**H671_5g15186 (Acidic leucine-rich nuclear phosphoprotein 32 family member), Cricetulus griseus [G3GUD8]**

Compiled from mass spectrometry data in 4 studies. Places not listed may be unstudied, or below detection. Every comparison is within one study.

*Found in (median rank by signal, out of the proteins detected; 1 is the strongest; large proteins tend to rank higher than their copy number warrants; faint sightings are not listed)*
- CHO-K1 cells  no. 770 of 4400 (3 studies, 360 to 970)
- CHO-K1GS cells  no. 3200 of 4700 (1 study)

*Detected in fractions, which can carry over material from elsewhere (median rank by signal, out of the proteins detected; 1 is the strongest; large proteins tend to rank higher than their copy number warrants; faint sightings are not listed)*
- CHO cells, subcellular fractions pooled  no. 1200 of 4600 (1 study)